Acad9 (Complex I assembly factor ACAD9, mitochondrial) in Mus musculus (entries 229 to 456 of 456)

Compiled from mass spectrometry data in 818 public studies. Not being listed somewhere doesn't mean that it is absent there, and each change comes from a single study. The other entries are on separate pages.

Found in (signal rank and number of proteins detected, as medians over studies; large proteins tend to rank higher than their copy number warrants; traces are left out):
MEF cells	#1500 of 5100 (1 study)
RAW264.7 cells	#1500 of 5300 (3 studies, 1500 to 1800)
full-grown oocytes	#1300 of 3800 (2 studies, 840 to 1800)
type II pneumocytes	#860 of 1600 (1 study)
late 1-cell embryo	#1600 of 5200 (2 studies, 1400 to 1700)
blood myeloid cells	#1700 of 6000 (1 study)
medial prefrontal cortex	#1100 of 2400 (1 study)
3T3-L1 adipocytes	#1200 of 3000 (1 study)
Hoxb8-derived macrophages	#1600 of 5100 (2 studies)
bone marrow-derived macrophages	#1700 of 5600 (10 studies, middle half 1400 to 1800)
cultured microglia	#1900 of 7000 (1 study)
skin fibroblasts	#1600 of 5400 (1 study)
bone marrow monocytes	#1400 of 4100 (1 study)
pelvis	#1700 of 6100 (1 study)
osteoclasts	#1300 of 3400 (1 study)
cortical GFP-negative cells	#1400 of 3900 (2 studies)
late 2-cell embryo	#1600 of 5200 (2 studies, 1500 to 1800)
forearm bone	#1800 of 6400 (1 study)
preMegE bone marrow progenitors	#1500 of 4200 (1 study)
lacrimal gland	#860 of 1500 (1 study)
calvaria	#1500 of 4600 (1 study)
cytotoxic T cells	#1900 of 6600 (5 studies, 820 to 2000)
muscle-tendon junction	#1300 of 3400 (1 study)
bone marrow-derived dendritic cells	#1200 of 2900 (2 studies, 1100 to 1400)
Th17 cells	#1600 of 4600 (2 studies, 1200 to 2000)
bone marrow	#1500 of 4400 (4 studies, 1200 to 2100)
lung tumor	#1600 of 5000 (2 studies, 1200 to 2100)
nucleus pulposus	#1500 of 4300 (1 study)
E0771 cells	#1800 of 6000 (1 study)
preCFU-E bone marrow progenitors	#1600 of 4400 (1 study)
pancreatic epithelial cells	#1700 of 5400 (1 study)
CGR8 cells	#1900 of 6000 (1 study)
bone marrow-derived dendritic cells (Mus musculus with Murine coronavirus)	#1200 of 2600 (1 study)
femur	#1900 of 6200 (1 study)
aortic root	#1200 of 2400 (1 study)
frontal cortex	#1800 of 5400 (2 studies, 1400 to 2200)
round spermatids	#1900 of 6100 (2 studies, 1500 to 2400)
pericytes	#1800 of 5000 (1 study)
8-cell embryo	#1600 of 3900 (2 studies, 1500 to 1600)
lung tumor-derived cells	#1100 of 1800 (1 study)
Pfa1 embryonic fibroblasts	#1300 of 2800 (1 study)
pre-B cells	#1400 of 3000 (2 studies, 1200 to 1600)
IMG microglial cells	#2200 of 7700 (2 studies, 2000 to 2400)
Pfa1 cells	#1600 of 4100 (1 study)
immortalized bone marrow-derived macrophages	#1800 of 4800 (4 studies, 1400 to 2900)
Hoxb8-derived neutrophils	#1600 of 3900 (1 study)
tail tendon	#1200 of 2300 (1 study)
fetal liver HSPCs	#1600 of 3800 (1 study)
morula	#1700 of 4300 (2 studies, 1400 to 2000)
sciatic nerve	#2100 of 6400 (5 studies, 870 to 2400)
spleen T cells	#1500 of 3300 (1 study)
γδT17 cells	#2100 of 6100 (1 study)
hippocampal slice culture	#1100 of 1800 (1 study)
Hoxb8 progenitor cells	#1800 of 4800 (1 study)
GT1-7 cells	#1600 of 3700 (1 study)
lens	#1500 of 3200 (1 study)
Paneth cells	#1800 of 4600 (1 study)
hippocampal CA pyramidal cell layer	#1600 of 3800 (1 study)
dentate gyrus granule cell layer	#1700 of 3700 (1 study)
pluripotent stem cells	#2300 of 7000 (1 study)
oocytes	#1700 of 3700 (3 studies, 1300 to 2100)
reticulocytes	#1300 of 2000 (1 study)
Hepa 1-6 cells	#2200 of 6100 (2 studies, 2000 to 2500)
Paneth cells (Mus musculus with Salmonella enterica)	#1900 of 4600 (1 study)
abscess interface (Mus musculus with Staphylococcus aureus)	#1400 of 2200 (1 study)
RIL-175 cells	#1300 of 1900 (1 study)
intestinal crypts	#1900 of 4100 (1 study)
mammary xenograft tumor (Homo sapiens with Mus musculus)	#2700 of 8100 (1 study)
BMA3.1A7 cells	#2200 of 5500 (1 study)
granulosa cells	#1700 of 3200 (1 study)
motor cortex	#1400 of 2100 (1 study)
bone marrow inflammatory monocytes	#2500 of 6700 (1 study)
BV-2 cells	#2400 of 6200 (3 studies, 1100 to 2500)
MPC3 cells	#1600 of 2500 (1 study)
bone marrow neutrophils	#2000 of 4000 (3 studies, 1400 to 2000)
neocortex	#2400 of 5100 (1 study)
CLU177 cells	#2200 of 4100 (1 study)
oocytes and preimplantation embryos	#1800 of 2600 (1 study)
RAW264.7 cells (Mus musculus with Streptococcus suis)	#1900 of 2800 (1 study)
prostate	#2000 of 3100 (2 studies, 2000 to 2100)
synovial fluid cells	#2100 of 3100 (1 study)
mast cells	#3500 of 6600 (1 study)
hippocampal graft (Homo sapiens with Mus musculus)	#3900 of 7600 (1 study)

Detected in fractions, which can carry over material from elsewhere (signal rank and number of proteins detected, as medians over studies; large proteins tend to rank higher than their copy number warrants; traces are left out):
brown adipocytes, mitochondria	#170 of 3200 (1 study)
kidney, extracted fraction	#180 of 2300 (1 study)
kidney, integral membranes	#160 of 1700 (1 study)
gastrocnemius muscle, soluble fraction	#260 of 4300 (1 study)
kidney, mitochondria	#150 of 1100 (2 studies, 130 to 160)
skeletal muscle, integral membranes	#150 of 1100 (1 study)
kidney tubular epithelial cells, mitochondria	#180 of 1400 (1 study)
brown adipose tissue, mitochondria	#160 of 1100 (7 studies, 110 to 200)
gonadal white adipocytes, culture medium	#410 of 6900 (1 study)
mesothelial cells, membranes	#400 of 6000 (1 study)
heart left ventricle, soluble fraction	#320 of 3800 (1 study)
brain, mitochondria	#280 of 2400 (3 studies, 250 to 360)
skeletal muscle, mitochondria	#170 of 800 (2 studies, 160 to 170)
heart, mitochondria	#220 of 1300 (11 studies, middle half 190 to 290)
retina photoreceptor segments, photoreceptor segments	#350 of 3000 (1 study)
bone marrow, membranes	#610 of 8500 (1 study)
liver, cytoplasm	#540 of 6600 (1 study)
heart, integral membranes	#230 of 1100 (1 study)
small intestinal epithelial cells, membranes	#560 of 6400 (1 study)
striatum, synaptic mitochondria	#220 of 1000 (1 study)
intestinal organoids, mitochondria	#360 of 2700 (1 study)
heart, membranes	#440 of 3800 (2 studies, 260 to 620)
brain microvessels, microvascular fragments	#690 of 9100 (1 study)
liver, mitochondria	#320 of 1900 (6 studies, 210 to 810)
spleen, integral membranes	#350 of 2200 (1 study)
heart, decellularized extracellular matrix	#380 of 2600 (1 study)
retina, membranes	#500 of 4200 (1 study)
embryonic fibroblasts, membranes	#470 of 3700 (1 study)
lung, integral membranes	#370 of 2200 (1 study)
primary hepatocytes, insoluble fraction	#380 of 2200 (1 study)
cerebral cortex, synaptoneurosomes	#620 of 5500 (2 studies, 580 to 670)
primary myoblasts, cytoplasm	#520 of 3800 (1 study)
urinary bladder, integral membranes	#370 of 1800 (1 study)
hippocampus, FACS-sorted mossy fiber synaptosomes	#430 of 2400 (1 study)
cerebral cortex, synaptosomes	#710 of 6400 (2 studies, 320 to 1100)
prefrontal cortex, synaptic membranes	#490 of 3100 (1 study)
brain, membranes	#560 of 3900 (3 studies, 400 to 940)
brain, synaptic vesicles	#520 of 3100 (1 study)
hippocampus, synaptosomes	#710 of 4800 (5 studies, 350 to 1200)
synaptosomes	#570 of 3000 (1 study)
forebrain, integral membranes	#480 of 1900 (1 study)
liver, membranes	#650 of 3500 (1 study)
splenic dendritic cells, intracellular compartment	#440 of 1500 (1 study)
frontal cortex, synaptosomes	#630 of 3000 (1 study)
hippocampus, synaptic membranes	#630 of 2900 (1 study)
striatum, synaptic membranes	#630 of 2700 (2 studies, 620 to 630)
cerebellum, synaptic membranes	#670 of 3000 (1 study)
intestine, integral membranes	#550 of 1900 (1 study)
striatum synaptosomes, synaptosomes	#650 of 2500 (1 study)
inferior colliculus, synaptosome-enriched P2 fraction	#960 of 4700 (1 study)
skeletal muscle, soluble fraction	#770 of 3100 (1 study)
striatum, synaptosomes	#1300 of 7800 (1 study)
hippocampus, P2 membrane fraction	#780 of 2900 (1 study)
cortical neuron soma, soma	#1100 of 5800 (1 study)
hepatic stellate cells, membranes	#920 of 3900 (1 study)
C2C12 cells, cytoplasm	#1300 of 6900 (1 study)
brain and spinal cord, myelin	#1100 of 4400 (1 study)
spinal cord, insoluble fraction	#1000 of 3800 (1 study)
pancreas, soluble fraction	#1000 of 4000 (1 study)
cortical neuron neurites, neurites	#1200 of 4500 (1 study)
C2C12 cells, nucleus	#1400 of 5800 (1 study)
stem cells, chromatin	#1300 of 4600 (1 study)
embryonic stem cells, nucleus	#1700 of 6700 (1 study)

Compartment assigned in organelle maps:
mitochondrion	cortical neurons, primary neurons, liver, E14TG2a cells

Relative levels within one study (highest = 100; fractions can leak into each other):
kidney mitochondria 100, brown adipose tissue mitochondria 80, liver mitochondria 48, heart mitochondria 46
blastocyst 100, 8-cell embryo 4
kidney 100, liver 56, brain 43
kidney 100, lung 23, spleen 8, thymus 4
blastocyst 100, MII oocytes 50, morula 49, late 1-cell embryo 46, down to late 2-cell embryo 41
tendon 100, muscle-tendon junction 56, skeletal muscle 36
kidney 100, liver 40, brain 31
heart 100, kidney 70, gonadal adipose tissue 62, stomach 58, down to spleen 19
paw skin 100, dorsal spinal cord 45, dorsal root ganglion 25, sciatic nerve 21
fractions of 4T1 cells: motile vesicles 100, blebbisomes 64, 2800 g pellet 29, large extracellular vesicles 8, down to small extracellular vesicles 1

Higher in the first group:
blastocyst vs full-grown oocyte, in blastocysts from C57BL/6J female x PWK/PhJ male mice, cultured in vitro from 8-cell embryos vs full-grown oocytes of C57BL/6J female mice: 2.5-fold (n=2)
4 weeks vs 1 week of age, in brain of C57BL/6J mice: 1.5-fold (n=9)
CYLD-deficient vs wild-type, day 3 of reprogramming, in mouse embryonic fibroblasts and early iPSC colonies during reprogramming with Yamanaka factors: 1.6-fold (n=3)
day 3 vs day 0 of reprogramming, wild-type, in mouse embryonic fibroblasts and early iPSC colonies during reprogramming with Yamanaka factors: 2.3-fold (n=3)
day 3 vs day 0 of reprogramming, CYLD-deficient, in mouse embryonic fibroblasts and early iPSC colonies during reprogramming with Yamanaka factors: 1.8-fold (n=3)
2iL to serum/LIF for 3 days vs 2iL, in mouse E14Tg2a embryonic stem cells: 1.7-fold (n=3)
Ssbp1 knockout vs control, in ultrapure mitochondria isolated from hearts of 17-week-old mice: 1.5-fold (n=5)
Mterf4 knockout vs control, in Percoll-purified mitochondria from hearts of mice: 1.5-fold (n=4)
high-fat diet-induced obesity vs chow-fed control, in inguinal white adipose tissue of adult male C57BL/6J mice: 1.5-fold (n=5)
Foxn1 overexpression vs GFP control, both in hypoxia, in cultured mouse keratinocytes co-cultured with dermal fibroblasts: 1.7-fold
4 weeks vs 1 week of age, in kidney of C57BL/6J mice: 2-fold (n=10)
hepatocyte-specific HyD-LIR-Venus expression (Alb-Cre) vs HyD-LIR flox/flox control without Cre, in livers of 5-week-old HyD-LIR flox/flox mice: 1.5-fold
liver-specific Lonp1 knockout vs wild type, in liver of mice: 1.6-fold (n=3)
32 °C vs 37 °C, both in 350 mOsm/l medium, in quiescent primary lung fibroblasts from mice, grown to confluence in culture: 1.4-fold (n=2)
Ndufs4 knockout vs non-targeting control, in allograft tumors of mouse melanoma cells grown in C57BL/6 mice: 1.4-fold (n=4)
4F mini-oocytes (day 21) vs in vivo fully grown oocytes, in oocyte-like cells (mini-oocytes) induced in culture from mouse embryonic stem cells vs fully grown oocytes collected from ovaries of mice: 1.5-fold (n=3)
8F mini-oocytes (day 21) vs in vivo fully grown oocytes, in oocyte-like cells (mini-oocytes) induced in culture from mouse embryonic stem cells vs fully grown oocytes collected from ovaries of mice: 1.5-fold (n=3)
CpG vs mock, in MutuDC dendritic cell line from mouse: 1.7-fold (n=3)
24 h 2D culture of primary hepatocytes vs whole liver, in primary hepatocytes isolated from liver of adult male C57BL/6NTac mice and 2D-cultured vs liver of adult male C57BL/6NTac mice: 2.9-fold (n=8)
Mfn2 knockout vs control, at 8 weeks, in YFP-high sorted Purkinje neurons of mice: 1.7-fold (n=3)
Ube2h conditional knockout (Vav1-Cre) vs wild type, in sorted blood reticulocytes of mice: 1.4-fold (n=3)
cold (5 °C) vs thermoneutral (30 °C), 3 weeks, in subcutaneous white adipose tissue of male C57BL/6J mice: 2-fold (n=5)
5% protein vs 20% protein diet, both high-carbohydrate, wild type, in white adipose tissue of mice: 1.6-fold (n=4)

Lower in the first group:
Lactobacillus reuteri lysate vs untreated, day 8 of differentiation, in 3T3-L1 adipocytes differentiated in culture: 2.5-fold (n=4)
activated vs naive, in primary B cells from mouse lymph nodes: 1.5-fold (n=3)
anti-IgM + IL-4 (40 h) vs naive, in B cells purified from lymph nodes of adult C57BL/6 mice: 1.5-fold (n=3)
aged vs postnatal day 25, in brain of mice: 3.5-fold (n=3)
wild-type C. rodentium-attached cells (6 dpi) vs uninfected, in EpCAM+ colonic epithelial cells sorted from distal colon of C57BL/6 mice: 1.3-fold (n=3)
Usp30 knockout vs wild type, IL-2 maintained, in in vitro activated cytotoxic T lymphocytes from mouse, maintained in IL-2: 4-fold (n=4)
Usp30 knockout vs wild type, both restimulated with anti-CD3 for 4.5 h, in in vitro activated cytotoxic T lymphocytes from mouse, maintained in IL-2: 4.4-fold (n=4)
Usp30 knockout vs wild type, both restimulated with anti-CD3 for 4.5 h plus cycloheximide, in in vitro activated cytotoxic T lymphocytes from mouse, maintained in IL-2: 5-fold (n=4)
4 weeks high-fat diet then 4 weeks chow vs 8 weeks regular chow, in epididymal visceral white adipose tissue of mice: 1.8-fold (n=5)
medium from Atg7 knockout adipocytes vs medium from wild type adipocytes, both on high-fat diet, in medium conditioned for 24 h by gonadal white adipose tissue adipocytes from high-fat-diet-fed mice: 2.7-fold (n=4)
Pam3CSK4 (100 ng/mL, 6 h) vs untreated, in immortalized bone-marrow-derived macrophages from mice: 1.9-fold (n=3)
extracellular Kdo2-lipid A (1 ng/mL, 24 h) vs untreated, in immortalized bone-marrow-derived macrophages from mice: 1.8-fold (n=3)
Pam3CSK4 priming then transfected Kdo2-lipid A vs untreated, in immortalized bone-marrow-derived macrophages from mice: 1.8-fold (n=3)
Pam3CSK4 priming then transfected lipid IVa vs untreated, in immortalized bone-marrow-derived macrophages from mice: 2.8-fold (n=3)
unilateral ureteral obstruction vs sham operation, in kidney of adult mice: 6-fold (n=5)
Apc/Smad4 intestinal cancer cachexia vs wild-type littermates, females, in liver of C57BL/6N-background mice: 1.4-fold (n=2)
Apc/Smad4 intestinal cancer cachexia vs wild-type littermates, males, in liver of C57BL/6N-background mice: 1.4-fold (n=2)
IL-4 vs untreated, in cultured primary mouse mast cells: 1.6-fold (n=4)
postnatal day 5 vs day 2, in oocytes isolated from mouse ovaries: 1.9-fold (n=6)
IFN-γ activation vs resting, in phagosomes isolated from RAW264.7 mouse macrophages: 3.1-fold (n=3)
smooth muscle-specific LRP1 knockout vs wild type, in superior mesenteric artery of 14-week-old mice: 1.6-fold (n=4)

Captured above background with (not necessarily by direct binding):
SSBP1 antibody vs PABPC1 antibody, in antibody-guided proximity-labeling pull-downs from mouse RAW264.7 macrophage cells: 3.1-fold (n=3)

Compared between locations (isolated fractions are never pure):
MoVes vs small EVs, in extracellular vesicles from mouse 4T1 breast cancer cells: 250-fold higher (n=3)
MoVes vs large EVs, in extracellular vesicles from mouse 4T1 breast cancer cells: 11-fold higher (n=3)
GFP-positive interneurons vs GFP-negative cells, both sham, in Mus musculus: 1.9-fold lower (n=6)
cTECs vs mTECs, in Mus musculus: 1.3-fold lower (n=3)
dorsal spinal cord vs dorsal root ganglia, in Mus musculus: 1.8-fold higher (n=6)
heart vs brown adipose tissue, in Mus musculus mitochondria: 1.7-fold lower (n=5)
kidney vs liver, in Mus musculus mitochondria: 2-fold higher (n=5)
kidney vs brain, in Mus musculus: 2.3-fold higher (n=2)
kidney vs brain, in Mus musculus: 3.1-fold higher (n=2)
abscess vs cortex, 4 days post infection, in Mus musculus: 4.9-fold lower (n=3)
abscess vs cortex, 10 days post infection, in Mus musculus: 5.3-fold lower (n=2)
lung vs kidney, in Mus musculus: 5.1-fold lower (n=3)
outer nuclear layer vs photoreceptor segments, in control mice, in Mus musculus: 4.4-fold lower (n=6)
type IIx vs type I fibers, in myosin-heavy-chain-immunolabeled, laser-microdissected skeletal muscle fibers from soleus and tibialis anterior of wild-type mice: 1.9-fold higher (n=13)
epithelial cell-enriched fraction vs whole jejunum tissue, in Mus musculus: 4.5-fold lower (n=9)
tendon vs central muscle, in soleus muscle of mice, dissected into parts: 2.8-fold higher (n=4)
thymus vs spleen, in Mus musculus: 2-fold lower (n=3)

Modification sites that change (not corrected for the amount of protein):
S478 phosphorylation (Q8JZN5): insulin (100 nM, 10 min) vs no insulin, in control cells, in mouse 3T3-L1 adipocytes differentiated in culture: 2-fold lower (n=6)
S478 phosphorylation (Q8JZN5): dexamethasone vs untreated, both insulin-stimulated, in mouse 3T3-L1 adipocytes differentiated in culture: 11-fold higher (n=4)
S478 phosphorylation (Q8JZN5): dexamethasone vs untreated, both unstimulated, in mouse 3T3-L1 adipocytes differentiated in culture: 6.8-fold higher (n=4)
S478 phosphorylation (Q8JZN5): antimycin A vs untreated, both unstimulated, in mouse 3T3-L1 adipocytes differentiated in culture: 2.2-fold lower (n=4)
S478 phosphorylation (Q8JZN5): HBSS starvation (1 h) vs fed DMEM, in ULK1-re-expressing cells, in ULK1/ULK2 double knockout mouse embryonic fibroblasts: 2.3-fold lower (n=5)
S478 phosphorylation (Q8JZN5): long-acting glucagon analogue vs vehicle, chow diet, in liver of mice: 1.9-fold lower (n=4)
S478 phosphorylation (Q8JZN5): 32 °C vs 37 °C, both in 350 mOsm/l medium, in quiescent primary lung fibroblasts from mice, grown to confluence in culture: 1.8-fold lower (n=2)
T482 phosphorylation (Q8JZN5): HBSS starvation (1 h) vs fed DMEM, in ULK1-re-expressing cells, in ULK1/ULK2 double knockout mouse embryonic fibroblasts: 6.8-fold lower (n=5)
T482 phosphorylation (Q8JZN5): BVD-523 vs no inhibitor, Erk1 R84S, day 3, in mouse NIH3T3 cell clones stably expressing human Erk1: 5-fold lower (n=3)